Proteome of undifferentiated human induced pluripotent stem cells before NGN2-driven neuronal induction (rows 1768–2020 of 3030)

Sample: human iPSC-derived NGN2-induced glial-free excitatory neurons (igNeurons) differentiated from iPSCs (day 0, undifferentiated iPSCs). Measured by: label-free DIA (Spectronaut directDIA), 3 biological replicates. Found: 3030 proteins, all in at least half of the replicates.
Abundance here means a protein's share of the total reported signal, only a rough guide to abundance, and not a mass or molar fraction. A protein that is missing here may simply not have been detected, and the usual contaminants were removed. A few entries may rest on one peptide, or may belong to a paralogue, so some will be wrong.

- SERPINB9 – Serpin B9: 60 ppm
- NOP16 – Nucleolar protein 16: 60 ppm
- CPSF2 – Cleavage and polyadenylation specificity factor subunit 2: 60 ppm
- CDC73 – Parafibromin: 60 ppm
- HSPBP1 – Hsp70-binding protein 1: 60 ppm
- CD81 – CD81 antigen: 59 ppm
- ATAD3A – ATPase family AAA domain-containing protein 3A: 59 ppm
- YIPF5 – Protein YIPF5: 59 ppm
- PRRC1 – Protein PRRC1: 59 ppm
- CEP170 – Centrosomal protein of 170 kDa: 59 ppm
- NACC1 – Nucleus accumbens-associated protein 1: 59 ppm
- GMDS – GDP-mannose 4,6 dehydratase: 59 ppm
- TOR1AIP1 – Torsin-1A-interacting protein 1: 59 ppm
- PPP6C – Serine/threonine-protein phosphatase 6 catalytic subunit: 59 ppm
- CHERP – Calcium homeostasis endoplasmic reticulum protein: 59 ppm
- QTRT2 – Queuine tRNA-ribosyltransferase accessory subunit 2: 59 ppm
- TOX4 – TOX high mobility group box family member 4: 59 ppm
- AASDHPPT – L-aminoadipate-semialdehyde dehydrogenase-phosphopantetheinyl transferase: 59 ppm
- KPNA6 – Importin subunit alpha-7: 59 ppm
- SPTLC2 – Serine palmitoyltransferase 2: 58 ppm
- PDE12 – 2',5'-phosphodiesterase 12: 58 ppm
- ZWILCH – Protein zwilch homolog: 58 ppm
- KTN1 – Kinectin: 58 ppm
- DMTN – Dematin: 58 ppm
- RNF2 – E3 ubiquitin-protein ligase RING2: 58 ppm
- HEATR3 – HEAT repeat-containing protein 3: 58 ppm
- TACC3 – Transforming acidic coiled-coil-containing protein 3: 58 ppm
- PNO1 – RNA-binding protein PNO1: 58 ppm
- MRPL55 – Large ribosomal subunit protein mL55: 58 ppm
- THUMPD1 – THUMP domain-containing protein 1: 58 ppm
- FBXO2 – F-box only protein 2: 58 ppm
- CDIPT – CDP-diacylglycerol--inositol 3-phosphatidyltransferase: 58 ppm
- SEPTIN11 – Septin-11: 58 ppm
- GNAO1 – Guanine nucleotide-binding protein G(o) subunit alpha: 58 ppm
- ZC3H7B – Zinc finger CCCH domain-containing protein 7B: 57 ppm
- BRK1 – Protein BRICK1: 57 ppm
- PRR36 – Proline-rich protein 36: 57 ppm
- LSG1 – Large subunit GTPase 1 homolog: 57 ppm
- DNM2 – Dynamin-2: 57 ppm
- RBBP7 – Histone-binding protein RBBP7: 57 ppm
- KIF11 – Kinesin-like protein KIF11: 57 ppm
- WDR36 – WD repeat-containing protein 36: 57 ppm
- NELFB – Negative elongation factor B: 57 ppm
- AURKB – Aurora kinase B: 57 ppm
- SMPDL3B – Acid sphingomyelinase-like phosphodiesterase 3b: 57 ppm
- WDHD1 – WD repeat and HMG-box DNA-binding protein 1: 57 ppm
- SRP72 – Signal recognition particle subunit SRP72: 56 ppm
- LSR – Lipolysis-stimulated lipoprotein receptor: 56 ppm
- FKBP2 – Peptidyl-prolyl cis-trans isomerase FKBP2: 56 ppm
- MRPL14 – Large ribosomal subunit protein uL14m: 56 ppm
- CBX3 – Chromobox protein homolog 3: 56 ppm
- GNS – N-acetylglucosamine-6-sulfatase: 56 ppm
- TRIM24 – Transcription intermediary factor 1-alpha: 56 ppm
- MAP2K1 – Dual specificity mitogen-activated protein kinase kinase 1: 56 ppm
- YAP1 – Transcriptional coactivator YAP1: 56 ppm
- AGO1 – Protein argonaute-1: 56 ppm
- LSM14B – Protein LSM14 homolog B: 56 ppm
- LNPK – Endoplasmic reticulum junction formation protein lunapark: 55 ppm
- LIPA – Lysosomal acid lipase/cholesteryl ester hydrolase: 55 ppm
- CDK12 – Cyclin-dependent kinase 12: 55 ppm
- GFPT2 – Glutamine--fructose-6-phosphate aminotransferase [isomerizing] 2: 55 ppm
- AP1M1 – AP-1 complex subunit mu-1: 55 ppm
- SF3B4 – Splicing factor 3B subunit 4: 55 ppm
- PPP1CC – Serine/threonine-protein phosphatase PP1-gamma catalytic subunit: 55 ppm
- VCAN – Versican core protein: 55 ppm
- MSI2 – RNA-binding protein Musashi homolog 2: 55 ppm
- NDUFS8 – NADH dehydrogenase [ubiquinone] iron-sulfur protein 8, mitochondrial: 55 ppm
- KDM3B – Lysine-specific demethylase 3B: 55 ppm
- SH3BGRL3 – SH3 domain-binding glutamic acid-rich-like protein 3: 55 ppm
- EXOC4 – Exocyst complex component 4: 55 ppm
- ILVBL – 2-hydroxyacyl-CoA lyase 2: 55 ppm
- PDCD11 – Protein RRP5 homolog: 55 ppm
- TBRG4 – FAST kinase domain-containing protein 4: 55 ppm
- STX7 – Syntaxin-7: 55 ppm
- GGH – Gamma-glutamyl hydrolase: 55 ppm
- ORC4 – Origin recognition complex subunit 4: 55 ppm
- FHL1 – Four and a half LIM domains protein 1: 54 ppm
- NIT2 – Omega-amidase NIT2: 54 ppm
- PDHX – Pyruvate dehydrogenase protein X component, mitochondrial: 54 ppm
- SMARCD1 – SWI/SNF-related matrix-associated actin-dependent regulator of chromatin subfamily D member 1: 54 ppm
- ERLIN1 – Erlin-1: 54 ppm
- AMPH – Amphiphysin: 54 ppm
- DCTPP1 – dCTP pyrophosphatase 1: 54 ppm
- RAB34 – Ras-related protein Rab-34: 54 ppm
- UBXN7 – UBX domain-containing protein 7: 54 ppm
- QSER1 – Glutamine and serine-rich protein 1: 54 ppm
- CMAS – N-acylneuraminate cytidylyltransferase: 54 ppm
- RBM3 – RNA-binding protein 3: 54 ppm
- CSTF2 – Cleavage stimulation factor subunit 2: 54 ppm
- RALA – Ras-related protein Ral-A: 54 ppm
- CTBP2 – C-terminal-binding protein 2: 54 ppm
- DCPS – m7GpppX diphosphatase: 54 ppm
- PPP4R1 – Serine/threonine-protein phosphatase 4 regulatory subunit 1: 54 ppm
- NEO1 – Neogenin: 54 ppm
- PGP – Glycerol-3-phosphate phosphatase: 54 ppm
- PCM1 – Pericentriolar material 1 protein: 54 ppm
- FHL2 – Four and a half LIM domains protein 2: 53 ppm
- CYFIP2 – Cytoplasmic FMR1-interacting protein 2: 53 ppm
- PDS5A – Sister chromatid cohesion protein PDS5 homolog A: 53 ppm
- ORC2 – Origin recognition complex subunit 2: 53 ppm
- KIF5C – Kinesin heavy chain isoform 5C: 53 ppm
- NDUFB4 – NADH dehydrogenase [ubiquinone] 1 beta subcomplex subunit 4: 53 ppm
- POLA1 – DNA polymerase alpha catalytic subunit: 53 ppm
- MBD3 – Methyl-CpG-binding domain protein 3: 53 ppm
- MVK – Mevalonate kinase: 53 ppm
- STRN3 – Striatin-3: 53 ppm
- TRIP12 – E3 ubiquitin-protein ligase TRIP12: 52 ppm
- SKIC3 – Superkiller complex protein 3: 52 ppm
- ACBD6 – Acyl-CoA-binding domain-containing protein 6: 52 ppm
- RAVER1 – Ribonucleoprotein PTB-binding 1: 52 ppm
- PTPN23 – Tyrosine-protein phosphatase non-receptor type 23: 52 ppm
- DCAKD – Dephospho-CoA kinase domain-containing protein: 52 ppm
- SMNDC1 – Survival of motor neuron-related-splicing factor 30: 52 ppm
- FAHD1 – Oxaloacetate tautomerase FAHD1, mitochondrial: 52 ppm
- NUP188 – Nucleoporin NUP188: 52 ppm
- PSMG3 – Proteasome assembly chaperone 3: 52 ppm
- CFL2 – Cofilin-2: 52 ppm
- PAF1 – RNA polymerase II-associated factor 1 homolog: 52 ppm
- TM9SF4 – Transmembrane 9 superfamily member 4: 52 ppm
- ACBD3 – Golgi resident protein GCP60: 52 ppm
- ILK – Scaffold protein ILK: 51 ppm
- JPT1 – Jupiter microtubule associated homolog 1: 51 ppm
- USP11 – Ubiquitin carboxyl-terminal hydrolase 11: 51 ppm
- SAMHD1 – Deoxynucleoside triphosphate triphosphohydrolase SAMHD1: 51 ppm
- PTMS – Parathymosin: 51 ppm
- PITPNC1 – Cytoplasmic phosphatidylinositol transfer protein 1: 51 ppm
- DHX36 – ATP-dependent DNA/RNA helicase DHX36: 51 ppm
- PITHD1 – PITH domain-containing protein 1: 51 ppm
- CHORDC1 – Cysteine and histidine-rich domain-containing protein 1: 51 ppm
- TBC1D10B – TBC1 domain family member 10B: 51 ppm
- BCR – Breakpoint cluster region protein: 51 ppm
- UBA5 – Ubiquitin-like modifier-activating enzyme 5: 51 ppm
- SKIC8 – Superkiller complex protein 8: 51 ppm
- PLA2G15 – Lysosomal phospholipase A and acyltransferase: 51 ppm
- SPTLC1 – Serine palmitoyltransferase 1: 51 ppm
- UBQLN2 – Ubiquilin-2: 51 ppm
- MRPL9 – Large ribosomal subunit protein bL9m: 51 ppm
- IDI1 – Isopentenyl-diphosphate Delta-isomerase 1: 50 ppm
- NGLY1 – Peptide-N(4)-(N-acetyl-beta-glucosaminyl)asparagine amidase: 50 ppm
- SLC44A1 – Choline transporter-like protein 1: 50 ppm
- HMBS – Porphobilinogen deaminase: 50 ppm
- NCKAP1 – Nck-associated protein 1: 50 ppm
- SYMPK – Symplekin: 50 ppm
- EIF2AK2 – Interferon-induced, double-stranded RNA-activated protein kinase: 50 ppm
- COPE – Coatomer subunit epsilon: 50 ppm
- ZNF428 – Zinc finger protein 428: 50 ppm
- FANCD2 – Fanconi anemia group D2 protein: 50 ppm
- POLR2H – DNA-directed RNA polymerases I, II, and III subunit RPABC3: 50 ppm
- PTGES2 – Prostaglandin E synthase 2: 50 ppm
- FAM98A – Protein FAM98A: 50 ppm
- CALB1 – Calbindin: 50 ppm
- MRPS35 – Small ribosomal subunit protein mS35: 50 ppm
- RNASEH2A – Ribonuclease H2 subunit A: 50 ppm
- PPP4R3A – Serine/threonine-protein phosphatase 4 regulatory subunit 3A: 50 ppm
- SNX6 – Sorting nexin-6: 50 ppm
- PNKP – Bifunctional polynucleotide phosphatase/kinase: 50 ppm
- PTPN1 – Tyrosine-protein phosphatase non-receptor type 1: 50 ppm
- TP53BP1 – TP53-binding protein 1: 49 ppm
- PRORP – Mitochondrial ribonuclease P catalytic subunit: 49 ppm
- RRAS2 – Ras-related protein R-Ras2: 49 ppm
- NUP214 – Nuclear pore complex protein Nup214: 49 ppm
- TXLNG – Gamma-taxilin: 49 ppm
- RSU1 – Ras suppressor protein 1: 49 ppm
- PAWR – PRKC apoptosis WT1 regulator protein: 49 ppm
- NXF1 – Nuclear RNA export factor 1: 49 ppm
- GOLM1 – Golgi membrane protein 1: 49 ppm
- TPP1 – Tripeptidyl-peptidase 1: 49 ppm
- WDR48 – WD repeat-containing protein 48: 49 ppm
- SEC22B – Vesicle-trafficking protein SEC22b: 49 ppm
- NPLOC4 – Nuclear protein localization protein 4 homolog: 49 ppm
- KIF2C – Kinesin-like protein KIF2C: 49 ppm
- OSBPL10 – Oxysterol-binding protein-related protein 10: 49 ppm
- CWC27 – Spliceosome-associated protein CWC27 homolog: 49 ppm
- RBM4 – RNA-binding protein 4: 49 ppm
- AKR7A2 – Aflatoxin B1 aldehyde reductase member 2: 49 ppm
- CBX5 – Chromobox protein homolog 5: 49 ppm
- UBQLN1 – Ubiquilin-1: 49 ppm
- NOL6 – Nucleolar protein 6: 48 ppm
- RAC3 – Ras-related C3 botulinum toxin substrate 3: 48 ppm
- VAPB – Vesicle-associated membrane protein-associated protein B/C: 48 ppm
- VPS4A – Vacuolar protein sorting-associated protein 4A: 48 ppm
- FLOT1 – Flotillin-1: 48 ppm
- PPP2CA – Serine/threonine-protein phosphatase 2A catalytic subunit alpha isoform: 48 ppm
- ADGRL2 – Adhesion G protein-coupled receptor L2: 48 ppm
- C11orf54 – Ester hydrolase C11orf54: 48 ppm
- TOLLIP – Toll-interacting protein: 48 ppm
- PIAS4 – E3 SUMO-protein ligase PIAS4: 48 ppm
- NAPA – Alpha-soluble NSF attachment protein: 48 ppm
- CLASP2 – CLIP-associating protein 2: 48 ppm
- GPN1 – GPN-loop GTPase 1: 48 ppm
- AP2S1 – AP-2 complex subunit sigma: 48 ppm
- QDPR – Dihydropteridine reductase: 48 ppm
- LANCL1 – Glutathione S-transferase LANCL1: 48 ppm
- ZNF512 – Zinc finger protein 512: 48 ppm
- GNL1 – Guanine nucleotide-binding protein-like 1: 48 ppm
- GAA – Lysosomal alpha-glucosidase: 48 ppm
- RAP1GDS1 – Rap1 GTPase-GDP dissociation stimulator 1: 48 ppm
- TPRKB – EKC/KEOPS complex subunit TPRKB: 48 ppm
- SV2A – Synaptic vesicle glycoprotein 2A: 48 ppm
- SPCS2 – Signal peptidase complex subunit 2: 48 ppm
- SSU72 – RNA polymerase II subunit A C-terminal domain phosphatase SSU72: 48 ppm
- POLR1C – DNA-directed RNA polymerases I and III subunit RPAC1: 47 ppm
- PPM1A – Protein phosphatase 1A: 47 ppm
- UBE2H – Ubiquitin-conjugating enzyme E2 H: 47 ppm
- PRCC – Proline-rich protein PRCC: 47 ppm
- FAM3C – Protein FAM3C: 47 ppm
- TUBB4A – Tubulin beta-4A chain: 47 ppm
- VTA1 – Vacuolar protein sorting-associated protein VTA1 homolog: 47 ppm
- SCRIB – Protein scribble homolog: 47 ppm
- UBE4B – Ubiquitin conjugation factor E4 B: 47 ppm
- SIN3A – Paired amphipathic helix protein Sin3a: 47 ppm
- FAM241B – Protein FAM241B: 47 ppm
- SKA3 – Spindle and kinetochore-associated protein 3: 47 ppm
- SF3B5 – Splicing factor 3B subunit 5: 47 ppm
- CRYZ – Quinone oxidoreductase: 47 ppm
- GLDC – Glycine dehydrogenase (decarboxylating), mitochondrial: 47 ppm
- FLOT2 – Flotillin-2: 47 ppm
- HMOX2 – Heme oxygenase 2: 46 ppm
- SPTBN2 – Spectrin beta chain, non-erythrocytic 2: 46 ppm
- GNL3L – Guanine nucleotide-binding protein-like 3-like protein: 46 ppm
- SEPTIN3 – Neuronal-specific septin-3: 46 ppm
- CTNNA2 – Catenin alpha-2: 46 ppm
- NUP98 – Nuclear pore complex protein Nup98-Nup96: 46 ppm
- TPD52 – Tumor protein D52: 46 ppm
- PYCR2 – Pyrroline-5-carboxylate reductase 2: 46 ppm
- DCTN3 – Dynactin subunit 3: 46 ppm
- CUL4B – Cullin-4B: 46 ppm
- SMC2 – Structural maintenance of chromosomes protein 2: 46 ppm
- MRPL1 – Large ribosomal subunit protein uL1m: 46 ppm
- GNAQ – Guanine nucleotide-binding protein G(q) subunit alpha: 46 ppm
- CORO1A – Coronin-1A: 46 ppm
- ASAH1 – Acid ceramidase: 46 ppm
- TES – Testin: 46 ppm
- DNAJC10 – DnaJ homolog subfamily C member 10: 46 ppm
- EDC3 – Enhancer of mRNA-decapping protein 3: 46 ppm
- LSAMP – Limbic system-associated membrane protein: 46 ppm
- WDR12 – Ribosome biogenesis protein WDR12: 46 ppm
- GLRX5 – Glutaredoxin-related protein 5, mitochondrial: 46 ppm
- NUP62 – Nuclear pore glycoprotein p62: 46 ppm
- STRN4 – Striatin-4: 46 ppm
- AIF1L – Allograft inflammatory factor 1-like: 45 ppm
- EHMT1 – Histone-lysine N-methyltransferase EHMT1: 45 ppm
- EML1 – Echinoderm microtubule-associated protein-like 1: 45 ppm
- ABLIM1 – Actin-binding LIM protein 1: 45 ppm
- LCMT1 – Leucine carboxyl methyltransferase 1: 45 ppm
- CLPTM1 – Putative lipid scramblase CLPTM1: 45 ppm
- SCYL2 – SCY1-like protein 2: 45 ppm
- REPS1 – RalBP1-associated Eps domain-containing protein 1: 45 ppm
- DLGAP4 – Disks large-associated protein 4: 45 ppm
- ANKFY1 – Rabankyrin-5: 45 ppm
- PPA2 – Inorganic pyrophosphatase 2, mitochondrial: 45 ppm
- CEMIP2 – Cell surface hyaluronidase CEMIP2: 45 ppm
- HINT3 – Adenosine 5'-monophosphoramidase HINT3: 45 ppm